sdhB (Succinate dehydrogenase (B subunit)), Pseudomonas aeruginosa

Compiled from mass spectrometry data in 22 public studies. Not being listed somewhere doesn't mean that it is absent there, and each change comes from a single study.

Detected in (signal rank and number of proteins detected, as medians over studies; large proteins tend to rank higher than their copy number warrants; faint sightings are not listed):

- intracellular in epithelial cells (Pseudomonas aeruginosa with Homo sapiens)	#97 of 4200 (1 study)
- cultured cells	#160 of 2700 (15 studies, middle half 95 to 200)
- cultured cells (Pseudomonas aeruginosa with Pseudomonas phage phiKZ)	#530 of 3000 (2 studies, 120 to 940)
- cultured cells (Pseudomonas aeruginosa with Pseudomonas phage WCHPA-P1)	#580 of 3400 (1 study)
- pellicle biofilm	#740 of 1800 (1 study)

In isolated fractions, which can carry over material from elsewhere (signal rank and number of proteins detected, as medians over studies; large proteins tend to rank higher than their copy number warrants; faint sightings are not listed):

- cultured cells, polyphosphate granule-enriched pellet	#44 of 720 (1 study)
- cultured cells, soluble fraction	#190 of 2200 (1 study)
- cultured cells, extracellular vesicles	#170 of 1500 (2 studies, 150 to 200)
- cultured cells, culture medium	#120 of 440 (1 study)

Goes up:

- Pseudomonas aeruginosa clinical isolate LESB58 grown in cation-adjusted Mueller-Hinton broth | carbenicillin (4 h) vs untreated 4 h control | 1.9× (n=4)
- Pseudomonas aeruginosa UCBPP-PA14 cells in MOPS minimal medium | nutrient-replete growth vs 48 h nitrogen starvation | 1.5× (n=4)

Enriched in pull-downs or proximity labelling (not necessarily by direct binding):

- probe-labelled, biotin-enriched proteins from Pseudomonas aeruginosa PAO1 cells | heme probe IW02 vs DMSO | 2.4× (n=4)
- probe-labelled, biotin-enriched proteins from Pseudomonas aeruginosa PAO1 cells | heme probe IW28 vs DMSO | 2.1× (n=4)